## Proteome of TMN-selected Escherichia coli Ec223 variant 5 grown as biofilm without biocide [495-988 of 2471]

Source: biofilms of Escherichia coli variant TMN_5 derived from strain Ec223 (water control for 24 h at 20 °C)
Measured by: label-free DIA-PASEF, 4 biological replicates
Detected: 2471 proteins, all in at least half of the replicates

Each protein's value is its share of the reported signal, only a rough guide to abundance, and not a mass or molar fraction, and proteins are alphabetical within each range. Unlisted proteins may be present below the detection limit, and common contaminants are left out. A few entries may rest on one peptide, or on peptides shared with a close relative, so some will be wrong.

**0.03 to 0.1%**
Acetyl-coenzyme A carboxylase carboxyl transferase subunit alpha (accA) [P0ABD5]; Aconitate hydratase A (acnA) [P25516]; Protein ApaG (apaG) [P62672]; Adenine phosphoribosyltransferase (apt) [P69503]; Acetylornithine/succinyldiaminopimelate aminotransferase (argD) [P18335]; Arginine--tRNA ligase (argS) [P11875]; 3-dehydroquinate synthase (aroB) [P07639]; Phospho-2-dehydro-3-deoxyheptonate aldolase, Tyr-sensitive (aroF) [P00888]; Putative ABC transporter arginine-binding protein 2 (artI) [P30859].
Asparagine synthetase B [glutamine-hydrolyzing] (asnB) [P22106]; N-succinylarginine dihydrolase (astB) [P76216]; Succinylglutamate desuccinylase (astE) [P76215]; Chaperedoxin (cnoX) [P77395]; Transcriptional regulatory protein CpxR (cpxR) [P0AE88]; D-serine/D-alanine/glycine transporter (cycA) [P0AAE0]; Cytochrome bo(3) ubiquinol oxidase subunit 1 (cyoB) [P0ABI8]; Phosphoadenosine 5'-phosphosulfate reductase (cysH) [P17854]; Sulfite reductase [NADPH] hemoprotein beta-component (cysI) [P17846].
Dual-action ribosomal maturation protein DarP (darP) [P0A8X0]; C4-dicarboxylate transporter DcuA (dcuA) [P0ABN5]; D-alanine--D-alanine ligase B (ddlB) [P07862]; Iron uptake system component EfeO (efeO) [P0AB24]; Probable GTP-binding protein EngB (engB) [P0A6P7]; Probable L,D-transpeptidase ErfK/SrfK (erfK) [P39176]; Iron-sulfur cluster insertion protein ErpA (erpA) [P0ACC3]; NAD(P)H-flavin reductase (fre) [P0AEN1]; S-(hydroxymethyl)glutathione dehydrogenase (frmA) [P25437].
Bacterial non-heme ferritin (ftnA) [P0A998]; Fumarate hydratase class I, anaerobic (fumB) [P14407]; Succinate-semialdehyde dehydrogenase [NADP(+)] GabD (gabD) [P25526]; Glycine dehydrogenase (decarboxylating) (gcvP) [P33195]; Glucose-1-phosphate adenylyltransferase (glgC) [P0A6V1]; Glycogen phosphorylase (glgP) [P0AC86]; Phosphoglucosamine mutase (glmM) [P31120]; Bifunctional protein GlmU (glmU) [P0ACC7]; Glutamine transport ATP-binding protein GlnQ (glnQ) [P10346].
Aerobic glycerol-3-phosphate dehydrogenase (glpD) [P13035]; Glutaminase 1 (glsA1) [P77454]; Glycine--tRNA ligase alpha subunit (glyQ) [P00960]; D-glycero-beta-D-manno-heptose-1,7-bisphosphate 7-phosphatase (gmhB) [P63228]; Glutathione S-transferase GstA (gstA) [P0A9D2]; GMP reductase (guaC) [P60560]; Delta-aminolevulinic acid dehydratase (hemB) [P0ACB2]; Ribosome hibernation promoting factor (hpf) [P0AFX0]; Hydrogenase-1 small chain (hyaA) [P69739].
Translation initiation factor IF-1 (infA) [P69222]; HTH-type transcriptional regulator KdgR (kdgR) [P76268]; 3-deoxy-manno-octulosonate cytidylyltransferase (kdsB) [P04951]; Maltoporin (lamB) [P02943]; Lipoyl synthase (lipA) [P60716]; NAD-dependent malic enzyme (maeA) [P26616]; Maltose/maltodextrin-binding periplasmic protein (malE) [P0AEX9]; Mannose-6-phosphate isomerase (manA) [P00946]; Methionine aminopeptidase (map) [P0AE18].
Mannitol-1-phosphate 5-dehydrogenase (mtlD) [P09424]; 5'-methylthioadenosine/S-adenosylhomocysteine nucleosidase (mtnN) [P0AF12]; UDP-N-acetylglucosamine 1-carboxyvinyltransferase (murA) [P0A749]; Type II NADH:quinone oxidoreductase (ndh) [P00393]; N-ethylmaleimide reductase (nemA) [P77258]; NADH-quinone oxidoreductase subunit A (nuoA) [P0AFC3]; NADH-quinone oxidoreductase subunit F (nuoF) [P31979]; Nucleoside permease NupC (nupC) [P0AFF2]; GTPase ObgE/CgtA (obgE) [P42641].
3-methyl-2-oxobutanoate hydroxymethyltransferase (panB) [P31057]; Erythronate-4-phosphate dehydrogenase (pdxB) [P05459]; Peptidase E (pepE) [P0A7C6]; Low-affinity inorganic phosphate transporter PitA (pitA) [P0AFJ7]; Metalloprotease PmbA (pmbA) [P0AFK0]; NAD(P) transhydrogenase subunit alpha (pntA) [P07001]; DNA polymerase I (polA) [P00582]; Pyruvate dehydrogenase [ubiquinone] (poxB) [P07003]; Peptide chain release factor RF2 (prfB) [P07012].
Peptide chain release factor RF3 (prfC) [P0A7I4]; Phage shock protein A (pspA) [P0AFM6]; Phosphate-binding protein PstS (pstS) [P0AG82]; N5-carboxyaminoimidazole ribonucleotide synthase (purK) [P09029]; HTH-type transcriptional repressor PurR (purR) [P0ACP7]; Orotidine 5'-phosphate decarboxylase (pyrF) [P08244]; Uridylate kinase (pyrH) [P0A7E9]; Glucose-1-phosphate thymidylyltransferase 1 (rfbA) [P37744]; Ribosomal RNA large subunit methyltransferase G (rlmG) [P42596].
Dual-specificity RNA methyltransferase RlmN (rlmN) [P36979]; Ribosomal large subunit pseudouridine synthase B (rluB) [P37765]; Exoribonuclease 2 (rnb) [P30850]; Right origin-binding protein (rob) [P0ACI0]; Cytoskeleton protein RodZ (rodZ) [P27434]; Ribosomal protein uL16 3-hydroxylase (roxA) [P27431]; Protein translocase subunit SecA (secA) [P10408]; Protein-export protein SecB (secB) [P0AG86]; Protein translocase subunit SecF (secF) [P0AG93].
Negative modulator of initiation of replication (seqA) [P0AFY8]; Outer membrane lipoprotein SlyB (slyB) [P0A905]; Superoxide dismutase [Cu-Zn] (sodC) [P0AGD1]; Stringent starvation protein B (sspB) [P0AFZ3]; Probable ATP-dependent transporter SufC (sufC) [P77499]; Putative reactive intermediate deaminase TdcF (tdcF) [P0AGL2]; Metalloprotease TldD (tldD) [P0AGG8]; Outer membrane protein TolC (tolC) [P02930]; Thioredoxin reductase (trxB) [P0A9P4].
Tyrosine--tRNA ligase (tyrS) [P0AGJ9]; sn-glycerol-3-phosphate-binding periplasmic protein UgpB (ugpB) [P0AG80]; Altronate oxidoreductase (uxaB) [P0A6L7]; Uncharacterized protein YaiA (yaiA) [P0AAN5]; PhoH-like protein (ybeZ) [P0A9K3]; Probable ATP-binding protein YbiT (ybiT) [P0A9U3]; UPF0434 protein YcaR (ycaR) [P0AAZ7]; Uncharacterized protein YcgB (ycgB) [P29013]; Uncharacterized protein YdcH (ydcH) [P0ACW6].
Uncharacterized protein YdiZ (ydiZ) [P64479]; UPF0229 protein YeaH (yeaH) [P76235]; Uncharacterized protein YebV (yebV) [P64503]; Protein YeeZ (yeeZ) [P0AD12]; Epimerase family protein YfcH (yfcH) [P77775]; Probable Fe(2+)-trafficking protein (yggX) [P0A8P3]; Disulfide-bond oxidoreductase YghU (yghU) [Q46845]; Putative acid--amine ligase YgiC (ygiC) [P0ADT5]; Luciferase-like monooxygenase (yhbW) [P0ADV5].
Uncharacterized protein YibN (yibN) [P0AG27]; Probable ketoamine kinase YniA (yniA) [P77739]; Thiosulfate sulfurtransferase YnjE (ynjE) [P78067]; Uncharacterized protein YqjK (yqjK) [Q47710].

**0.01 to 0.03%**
Multidrug efflux pump subunit AcrB (acrB) [P31224]; Adenosine deaminase (add) [P22333]; Putative aga operon transcriptional repressor (agaR) [P0ACK2]; Glutamate-pyruvate aminotransferase AlaC (alaC) [P77434]; AMP nucleosidase (amn) [P0AE12]; L-asparaginase 1 (ansA) [P0A962]; L-asparaginase 2 (ansB) [P00805]; Argininosuccinate synthase (argG) [P0A6E4]; 3-phosphoshikimate 1-carboxyvinyltransferase (aroA) [P0A6D3]; Chorismate synthase (aroC) [P12008]; Shikimate dehydrogenase (NADP(+)) (aroE) [P15770]; Phospho-2-dehydro-3-deoxyheptonate aldolase, Trp-sensitive (aroH) [P00887]; Arginine N-succinyltransferase (astA) [P0AE37]; ATP synthase subunit delta (atpH) [P0ABA4]; Cyclic di-GMP binding protein BcsE (bcsE) [P37657]; 6-phospho-beta-glucosidase BglA (bglA) [Q46829]; ATP-dependent dethiobiotin synthetase BioD 2 (bioD2) [P0A6E9]; HTH-type transcriptional repressor BluR (bluR) [P75989]; Corrinoid adenosyltransferase (btuR) [P0A9H5]; Carbonic anhydrase 2 (can) [P61517]; Curved DNA-binding protein (cbpA) [P36659]; Cytidine deaminase (cdd) [P0ABF6]; Putative cation transport regulator ChaB (chaB) [P0AE63]; Citrate lyase alpha chain (citF) [P75726]; Cytidylate kinase (cmk) [P0A6I0].
Carboxy-S-adenosyl-L-methionine synthase (cmoA) [P76290]; Phosphopantetheine adenylyltransferase (coaD) [P0A6I6]; Cytosine deaminase (codA) [P25524]; Magnesium transport protein CorA (corA) [P0ABI4]; 2',3'-cyclic-nucleotide 2'-phosphodiesterase/3'-nucleotidase (cpdB) [P08331]; Cell division coordinator CpoB (cpoB) [P45955]; Major curlin subunit (csgA) [P28307]; Minor curlin subunit (csgB) [P0ABK7]; Curli assembly protein CsgC (csgC) [P52107]; Curli production assembly/transport component CsgF (csgF) [P0AE98]; Cold shock-like protein CspG (cspG) [P0A978]; HTH-type transcriptional regulator CysB (cysB) [P0A9F3]; Thiosulfate-binding protein (cysP) [P16700]; D-amino acid dehydrogenase (dadA) [P0A6J5]; Alanine racemase, catabolic (dadX) [P29012]; Cell division protein DamX (damX) [P11557]; 4-hydroxy-tetrahydrodipicolinate reductase (dapB) [P04036]; Succinyl-diaminopimelate desuccinylase (dapE) [P0AED7]; ATP-dependent RNA helicase DbpA (dbpA) [P21693]; Dipeptidyl carboxypeptidase (dcp) [P24171]; Anaerobic C4-dicarboxylate transporter DcuC (dcuC) [P0ABP3]; D-cysteine desulfhydrase (dcyD) [P76316]; D-alanine--D-alanine ligase A (ddlA) [P0A6J8]; Probable D,D-dipeptide-binding periplasmic protein DdpA (ddpA) [P76128]; Peptide deformylase (def) [P0A6K3].
PEP-dependent dihydroxyacetone kinase, dihydroxyacetone-binding subunit DhaK (dhaK) [P76015]; RNA polymerase-binding transcription factor DksA (dksA) [P0ABS1]; Anaerobic dimethyl sulfoxide reductase chain B (dmsB) [P18776]; Beta sliding clamp (dnaN) [P0A988]; DNA polymerase III subunit tau (dnaX) [P06710]; Diguanylate cyclase DosC (dosC) [P0AA89]; Oxygen sensor protein DosP (dosP) [P76129]; Dipeptide transport ATP-binding protein DppD (dppD) [P0AAG0]; Thiol:disulfide interchange protein DsbC (dsbC) [P0AEG6]; Thiol:disulfide interchange protein DsbG (dsbG) [P77202]; Deoxyuridine 5'-triphosphate nucleotidohydrolase (dut) [P06968]; 1-deoxy-D-xylulose-5-phosphate synthase (dxs) [P77488]; Glyoxalase ElbB (elbB) [P0ABU5]; GTPase Era (era) [P06616]; Malonyl CoA-acyl carrier protein transacylase (fabD) [P0AAI9]; HTH-type transcriptional repressor FabR (fabR) [P0ACU5]; 3-hydroxyacyl-[acyl-carrier-protein] dehydratase FabZ (fabZ) [P0A6Q6]; Fatty acid oxidation complex subunit alpha (fadB) [P21177]; Long-chain-fatty-acid--CoA ligase (fadD) [P69451]; Acyl-coenzyme A dehydrogenase (fadE) [Q47146]; 3-ketoacyl-CoA thiolase FadI (fadI) [P76503]; Formate dehydrogenase-O major subunit (fdoG) [P32176]; 2Fe-2S ferredoxin (fdx) [P0A9R4]; Signal recognition particle protein (ffh) [P0AGD7]; Ferrichrome outer membrane transporter/phage receptor (fhuA) [P06971].
DNA-binding protein Fis (fis) [P0A6R3]; Methionyl-tRNA formyltransferase (fmt) [P23882]; Fumarate and nitrate reduction regulatory protein (fnr) [P0A9E5]; Dihydrofolate synthase/folylpolyglutamate synthase (folC) [P08192]; GTP cyclohydrolase 1 (folE) [P0A6T5]; Dihydropteroate synthase (folP) [P0AC13]; Cell division protein FtsA (ftsA) [P0ABH0]; Signal recognition particle receptor FtsY (ftsY) [P10121]; Fumarate hydratase class I, aerobic (fumA) [P0AC33]; Fumarate hydratase class II (fumC) [P05042]; Fumarase D (fumD) [P0ACX5]; Galactokinase (galK) [P0A6T3]; Aldose 1-epimerase (galM) [P0A9C3]; Glyoxylate/hydroxypyruvate reductase B (ghrB) [P37666]; 1,4-alpha-glucan branching enzyme GlgB (glgB) [P07762]; Glucokinase (glk) [P0A6V8]; Nitrogen regulatory protein GlnK (glnK) [P0AC55]; Glutamine--tRNA ligase (glnS) [P00962]; Hydroxyacylglutathione hydrolase GloB (gloB) [P0AC84]; Hydroxyacylglutathione hydrolase GloC (gloC) [P75849]; Anaerobic glycerol-3-phosphate dehydrogenase subunit A (glpA) [P0A9C0]; Glycerophosphodiester phosphodiesterase, periplasmic (glpQ) [P09394]; Glutamate/aspartate import permease protein GltK (gltK) [P0AER5]; Glutamate/aspartate import ATP-binding protein GltL (gltL) [P0AAG3]; Guanylate kinase (gmk) [P60546].
Protein GnsB (gnsB) [P77695]; Glutathione reductase (gor) [P06715]; Glycerol-3-phosphate dehydrogenase [NAD(P)+] (gpsA) [P0A6S7]; Glutaredoxin 4 (grxD) [P0AC69]; Glutamate--cysteine ligase (gshA) [P0A6W9]; Glutathione synthetase (gshB) [P04425]; 7alpha-hydroxysteroid dehydrogenase (hdhA) [P0AET8]; Porphobilinogen deaminase (hemC) [P06983]; Protein HemY (hemY) [P0ACB7]; GTPase HflX (hflX) [P25519]; Histidinol dehydrogenase (hisD) [P06988]; Histidine-binding periplasmic protein (hisJ) [P0AEU0]; Hemolysin E, chromosomal (hlyE) [P77335]; Chaperone protein HscA (hscA) [P0A6Z1]; 33 kDa chaperonin (hslO) [P0A6Y5]; Protease HtpX (htpX) [P23894]; Hexitol phosphatase B (hxpB) [P77247]; Hydrogenase-1 large chain (hyaB) [P0ACD8]; Hydrogenase-2 large chain (hybC) [P0ACE0]; Hydrogenase-2 small chain (hybO) [P69741]; Transcriptional repressor IclR (iclR) [P16528]; Ketol-acid reductoisomerase (NADP(+)) (ilvC) [P05793]; Branched-chain-amino-acid aminotransferase (ilvE) [P0AB80]; Acetolactate synthase isozyme 3 small subunit (ilvH) [P00894]; HTH-type transcriptional regulator IscR (iscR) [P0AGK8].
2-C-methyl-D-erythritol 2,4-cyclodiphosphate synthase (ispF) [P62617]; 4-hydroxy-3-methylbut-2-en-1-yl diphosphate synthase (flavodoxin) (ispG) [P62620]; 4-hydroxy-3-methylbut-2-enyl diphosphate reductase (ispH) [P62623]; Ditrans,polycis-undecaprenyl-diphosphate synthase ((2E,6E)-farnesyl-diphosphate specific) (ispU) [P60472]; Inhibitor of vertebrate lysozyme (ivy) [P0AD59]; DNA ligase (ligA) [P15042]; L-lactate dehydrogenase (lldD) [P33232]; Metalloprotease LoiP (loiP) [P25894]; Outer-membrane lipoprotein LolB (lolB) [P61320]; Lipoprotein-releasing system ATP-binding protein LolD (lolD) [P75957]; Penicillin-binding protein activator LpoA (lpoA) [P45464]; Lipopolysaccharide export system ATP-binding protein LptB (lptB) [P0A9V1]; LPS-assembly protein LptD (lptD) [P31554]; LPS-assembly lipoprotein LptE (lptE) [P0ADC1]; UDP-3-O-(3-hydroxymyristoyl)glucosamine N-acyltransferase (lpxD) [P21645]; Lipid A biosynthesis myristoyltransferase (lpxM) [P24205]; 3-hydroxy-5-phosphonooxypentane-2,4-dione thiolase (lsrF) [P76143]; Low specificity L-threonine aldolase (ltaE) [P75823]; Maltose/maltodextrin import ATP-binding protein MalK (malK) [P68187]; Maltose operon periplasmic protein (malM) [P03841]; HTH-type transcriptional regulator McbR (mcbR) [P76114]; Glucans biosynthesis protein D (mdoD) [P40120]; Glucans biosynthesis protein G (mdoG) [P33136]; Multidrug resistance protein MdtE (mdtE) [P37636]; Multidrug resistance protein MdtF (mdtF) [P37637].
tRNA-2-methylthio-N(6)-dimethylallyladenosine synthase (miaB) [P0AEI1]; Cell division topological specificity factor (minE) [P0A734]; Intermembrane phospholipid transport system lipoprotein MlaA (mlaA) [P76506]; Intermembrane phospholipid transport system binding protein MlaD (mlaD) [P64604]; tRNA-specific 2-thiouridylase MnmA (mnmA) [P25745]; tRNA modification GTPase MnmE (mnmE) [P25522]; tRNA uridine 5-carboxymethylaminomethyl modification enzyme MnmG (mnmG) [P0A6U3]; Molybdopterin molybdenumtransferase (moeA) [P12281]; UDP-N-acetylmuramate--L-alanyl-gamma-D-glutamyl-meso-2,6-diaminoheptandioate ligase (mpl) [P37773]; Periplasmic murein peptide-binding protein MppA (mppA) [P77348]; Penicillin-binding protein 1B (mrcB) [P02919]; Cell shape-determining protein MreC (mreC) [P16926]; Iron-sulfur cluster carrier protein (mrp) [P0AF08]; ATP-dependent lipid A-core flippase (msbA) [P60752]; Free methionine-R-sulfoxide reductase (msrC) [P76270]; UDP-N-acetylmuramate--L-alanine ligase (murC) [P17952]; UDP-N-acetylmuramoylalanine--D-glutamate ligase (murD) [P14900]; NH(3)-dependent NAD(+) synthetase (nadE) [P18843]; DNA-binding transcriptional dual regulator NagC (nagC) [P0AF20]; Ribonucleotide monophosphatase NagD (nagD) [P0AF24]; N-acetyl-D-glucosamine kinase (nagK) [P75959]; Beta-hexosaminidase (nagZ) [P75949]; Respiratory nitrate reductase 1 beta chain (narH) [P11349]; Nitrite reductase (NADH) large subunit (nirB) [P08201]; Murein hydrolase activator NlpD (nlpD) [P0ADA3].
Lipoprotein NlpI (nlpI) [P0AFB1]; Transcriptional repressor NrdR (nrdR) [P0A8D0]; NADH-quinone oxidoreductase subunit B (nuoB) [P0AFC7]; NADH-quinone oxidoreductase subunit E (nuoE) [P0AFD1]; Oligopeptide transport ATP-binding protein OppD (oppD) [P76027]; Oligoribonuclease (orn) [P0A784]; Trehalose-6-phosphate synthase (otsA) [P31677]; Peptidoglycan-associated lipoprotein (pal) [P0A912]; Pantothenate synthetase (panC) [P31663]; Aspartate 1-decarboxylase (panD) [P0A790]; Peptidyl-lysine N-acetyltransferase PatZ (patZ) [P76594]; Pyridoxine 5'-phosphate synthase (pdxJ) [P0A794]; Cytosol aminopeptidase (pepA) [P68767]; Peptidase T (pepT) [P29745]; Bifunctional chorismate mutase/prephenate dehydratase (pheA) [P0A9J8]; Glycerol-3-phosphate acyltransferase (plsB) [P0A7A7]; NAD(P) transhydrogenase subunit beta (pntB) [P0AB67]; Spermidine/putrescine-binding periplasmic protein (potD) [P0AFK9]; Putrescine-binding periplasmic protein PotF (potF) [P31133]; Peptidyl-prolyl cis-trans isomerase C (ppiC) [P0A9L5]; Polyphosphate kinase (ppk) [P0A7B1]; Pyrimidine/purine nucleotide 5'-monophosphate nucleosidase (ppnN) [P0ADR8]; Phosphoenolpyruvate synthase regulatory protein (ppsR) [P0A8A4]; Exopolyphosphatase (ppx) [P0AFL6]; Intermembrane transport protein PqiB (pqiB) [P43671].
NAD-dependent dihydropyrimidine dehydrogenase subunit PreT (preT) [P76440]; Ribosomal protein L11 methyltransferase (prmA) [P0A8T1]; Gamma-glutamyl phosphate reductase (proA) [P07004]; Glutamate 5-kinase (proB) [P0A7B5]; Pyrroline-5-carboxylate reductase (proC) [P0A9L8]; Proline/betaine transporter (proP) [P0C0L7]; 2-methylisocitrate lyase (prpB) [P77541]; 2-methylcitrate synthase (prpC) [P31660]; 2-methylcitrate dehydratase (prpD) [P77243]; CDP-diacylglycerol--serine O-phosphatidyltransferase PssA (pssA) [P23830]; Formyltetrahydrofolate deformylase (purU) [P37051]; Sodium/proline symporter (putP) [P07117]; Orotate phosphoribosyltransferase (pyrE) [P0A7E3]; Protein QmcA (qmcA) [P0AA53]; 6-carboxy-5,6,7,8-tetrahydropterin synthase (queD) [P65870]; 7-carboxy-7-deazaguanine synthase (queE) [P64554]; NADPH-dependent 7-cyano-7-deazaguanine reductase (queF) [Q46920]; RNA polymerase-associated protein RapA (rapA) [P60240]; Nickel/cobalt homeostasis protein RcnB (rcnB) [P64534]; dITP/XTP pyrophosphatase (rdgB) [P52061]; GTP pyrophosphokinase (relA) [P0AG20]; Riboflavin synthase (ribC) [P0AFU8]; Riboflavin biosynthesis protein RibD (ribD) [P25539]; 6,7-dimethyl-8-ribityllumazine synthase (ribE) [P61714]; Bifunctional riboflavin kinase/FMN adenylyltransferase (ribF) [P0AG40].
Ribosome maturation factor RimM (rimM) [P0A7X6]; 23S rRNA (guanosine-2'-O-)-methyltransferase RlmB (rlmB) [P63177]; Ribosomal RNA large subunit methyltransferase E (rlmE) [P0C0R7]; Ribosomal RNA large subunit methyltransferase H (rlmH) [P0A8I8]; Ribosomal RNA large subunit methyltransferase I (rlmI) [P75876]; Ribosomal RNA large subunit methyltransferase J (rlmJ) [P37634]; Ribosomal RNA large subunit methyltransferase K/L (rlmL) [P75864]; Endolytic peptidoglycan transglycosylase RlpA (rlpA) [P10100]; Ribosomal large subunit pseudouridine synthase D (rluD) [P33643]; Ribulose-phosphate 3-epimerase (rpe) [P0AG07]; Truncated inactive ribonuclease PH (rph) [P0CG19]; Large ribosomal subunit protein uL29 (rpmC) [P0A7M6]; Large ribosomal subunit protein bL34 (rpmH) [P0A7P5]; DNA-directed RNA polymerase subunit omega (rpoZ) [P0A800]; Regulator of sigma D (rsd) [P0AFX4]; Sigma-E factor regulatory protein RseB (rseB) [P0AFX9]; Small ribosomal subunit biogenesis GTPase RsgA (rsgA) [P39286]; Ribosomal RNA small subunit methyltransferase A (rsmA) [P06992]; Ribosomal RNA small subunit methyltransferase G (rsmG) [P0A6U5]; Ribosomal RNA small subunit methyltransferase H (rsmH) [P60390]; Ribosomal small subunit pseudouridine synthase A (rsuA) [P0AA43]; Protein-export membrane protein SecG (secG) [P0AG99]; Protein translocase subunit SecY (secY) [P0AGA2]; L-seryl-tRNA(Sec) selenium transferase (selA) [P0A821]; Selenide, water dikinase (selD) [P16456].
Phosphohistidine phosphatase SixA (sixA) [P76502]; Transcriptional regulator SlyA (slyA) [P0A8W2]; SsrA-binding protein (smpB) [P0A832]; Probable protease SohB (sohB) [P0AG14]; Agmatinase (speB) [P60651]; S-adenosylmethionine decarboxylase proenzyme (speD) [P0A7F6]; Bifunctional (p)ppGpp synthase/hydrolase SpoT (spoT) [P0AG24]; 3-mercaptopyruvate sulfurtransferase (sseA) [P31142]; Iron-sulfur cluster assembly protein SufA (sufA) [P77667]; Translocation and assembly module subunit TamA (tamA) [P0ADE4]; Protein tas (tas) [P0A9T4]; Sec-independent protein translocase protein TatA (tatA) [P69428]; L-cystine transporter TcyP (tcyP) [P77529]; Acyl-CoA thioesterase 2 (tesB) [P0AGG2]; Queuine tRNA-ribosyltransferase (tgt) [P0A847]; Threonine synthase (thrC) [P00934]; Tol-Pal system protein TolQ (tolQ) [P0ABU9]; Tol-Pal system protein TolR (tolR) [P0ABV6]; Periplasmic trehalase (treA) [P13482]; tRNA (cytidine/uridine-2'-O-)-methyltransferase TrmJ (trmJ) [P0AE01]; Tryptophan synthase alpha chain (trpA) [P0A877]; Tryptophan synthase beta chain (trpB) [P0A879]; tRNA pseudouridine synthase B (truB) [P60340]; tRNA pseudouridine synthase D (truD) [Q57261]; tRNA threonylcarbamoyladenosine biosynthesis protein TsaB (tsaB) [P76256].
Threonylcarbamoyl-AMP synthase (tsaC) [P45748]; tRNA N6-adenosine threonylcarbamoyltransferase (tsaD) [P05852]; Nucleoside-specific channel-forming protein Tsx (tsx) [P0A927]; Aromatic-amino-acid aminotransferase (tyrB) [P04693]; Ubiquinone/menaquinone biosynthesis C-methyltransferase UbiE (ubiE) [P0A887]; Oxidoreductase UcpA (ucpA) [P37440]; Uridine kinase (udk) [P0A8F4]; Protein UshA (ushA) [P07024]; ATP-binding protein Uup (uup) [P43672]; UvrABC system protein A (uvrA) [P0A698]; Response regulator UvrY (uvrY) [P0AED5]; Altronate dehydratase (uxaA) [P42604]; Mannonate dehydratase (uxuA) [P24215]; D-mannonate oxidoreductase (uxuB) [P39160]; dTDP-4-amino-4,6-dideoxygalactose transaminase (wecE) [P27833]; UDP-N-acetyl-D-mannosaminuronic acid transferase (wecG) [P27836]; Chain length determinant protein (wzzB) [P76372]; ECA polysaccharide chain length modulation protein (wzzE) [P0AG00]; Exodeoxyribonuclease III (xthA) [P09030]; DNA-binding and peroxide stress resistance protein YaaA (yaaA) [P0A8I3]; Uncharacterized ABC transporter ATP-binding protein YadG (yadG) [P36879]; Uncharacterized protein YaeQ (yaeQ) [P0AA97]; Uncharacterized protein YaiL (yaiL) [P51024]; Putative HNH nuclease YajD (yajD) [P0AAQ2]; Uncharacterized lipoprotein YajG (yajG) [P0ADA5].
Nucleoid-associated protein YbaB (ybaB) [P0A8B5]; Cys-tRNA(Pro)/Cys-tRNA(Cys) deacylase YbaK (ybaK) [P0AAR3]; Putative RNA-binding protein YbcJ (ybcJ) [P0AAS7]; Putative glutamate--cysteine ligase 2 (ybdK) [P77213]; Uncharacterized zinc-type alcohol dehydrogenase-like protein YbdR (ybdR) [P77316]; UPF0250 protein YbeD (ybeD) [P0A8J4]; UPF0194 membrane protein YbhG (ybhG) [P75777]; Uncharacterized protein YbiB (ybiB) [P30177]; Probable L,D-transpeptidase YbiS (ybiS) [P0AAX8]; Probable phosphatase YcdX (ycdX) [P75914]; Chaperone protein YcdY (ycdY) [P75915]; 7-methyl-GTP pyrophosphatase (yceF) [P0A729]; UPF0502 protein YceH (yceH) [P29217]; Protein YceI (yceI) [P0A8X2]; Putative oxidoreductase YceM (yceM) [P75931]; Oxaloacetate tautomerase YcgM (ycgM) [P76004]; Protein YchN (ychN) [P0AB52]; Putative double-stranded DNA mimic protein YciU (yciU) [P0A8L7]; Uncharacterized protein YcjY (ycjY) [P76049]; Probable pyruvate-flavodoxin oxidoreductase (ydbK) [P52647]; 2-oxoadipate dioxygenase/decarboxylase (ydcJ) [P76097]; Uncharacterized ABC transporter ATP-binding protein YdcT (ydcT) [P77795]; Uncharacterized protein YdcY (ydcY) [P64455]; Putative NAD(P)H nitroreductase YdjA (ydjA) [P0ACY1]; Uncharacterized protein YdjY (ydjY) [P76220].
Uncharacterized lipoprotein YeaY (yeaY) [P0AA91]; Probable transcriptional regulatory protein YebC (yebC) [P0A8A0]; Uncharacterized protein YebY (yebY) [P64506]; Probable transcriptional regulatory protein YeeN (yeeN) [P0A8A2]; Uncharacterized protein YehS (yehS) [P33355]; Glycine betaine-binding protein YehZ (yehZ) [P33362]; Elongation factor P-like protein (yeiP) [P0A6N8]; 5'-deoxynucleotidase YfbR (yfbR) [P76491]; UPF0304 protein YfbU (yfbU) [P0A8W8]; Disulfide-bond oxidoreductase YfcG (yfcG) [P77526]; Dye-decolorizing peroxidase YfeX (yfeX) [P76536]; Uncharacterized protein YfeY (yfeY) [P76537]; Ancillary SecYEG translocon subunit (yfgM) [P76576]; Alpha-2-macroglobulin (yfhM) [P76578]; Uncharacterized protein YgeY (ygeY) [P65807]; UPF0149 protein YgfB (ygfB) [P0A8C4]; tRNA-modifying protein YgfZ (ygfZ) [P0ADE8]; Uncharacterized protein YggL (yggL) [P38521]; Uncharacterized protein YggN (yggN) [P0ADS9]; Uncharacterized oxidoreductase YghA (yghA) [P0AG84]; Putative hydrolase fragment YghX (yghX) [Q7DFU6]; UPF0441 protein YgiB (ygiB) [P0ADT2]; Inorganic triphosphatase (ygiF) [P30871]; Uncharacterized protein YgiM (ygiM) [P0ADT8]; Probable quinol monooxygenase YgiN (ygiN) [P0ADU2].
Uncharacterized N-acetyltransferase YhbS (yhbS) [P63417]; Uncharacterized protein YhcO (yhcO) [P64616]; Uncharacterized protein YheO (yheO) [P64624]; Protein YhfA (yhfA) [P0ADX1]; Uncharacterized oxidoreductase YhhX (yhhX) [P46853]; AsmA family protein YhjG (yhjG) [P37645]; Protein YhjJ (yhjJ) [P37648]; Inner membrane protein YibH (yibH) [P0AFV0]; Uncharacterized protein YibL (yibL) [P0ADK8]; Sugar phosphatase YidA (yidA) [P0A8Y5]; Membrane protein insertase YidC (yidC) [P25714]; Uncharacterized HTH-type transcriptional regulator YieP (yieP) [P31475]; Alpha-D-glucose 1-phosphate phosphatase YihX (yihX) [P0A8Y3]; UPF0381 protein YiiS (yiiS) [P32162]; Uncharacterized protein YjaG (yjaG) [P32680]; HTH-type transcriptional regulator YjdC (yjdC) [P0ACU7]; Zinc chaperone YjiA (yjiA) [P24203]; O-acetyl-ADP-ribose deacetylase (ymdB) [P0A8D6]; Protein YobA (yobA) [P0AA57]; N(4)-acetylcytidine amidohydrolase (yqfB) [P67603]; Glutathionyl-hydroquinone reductase YqjG (yqjG) [P42620]; Uncharacterized protein YtfJ (ytfJ) [P39187]; High-affinity zinc uptake system protein ZnuA (znuA) [P39172].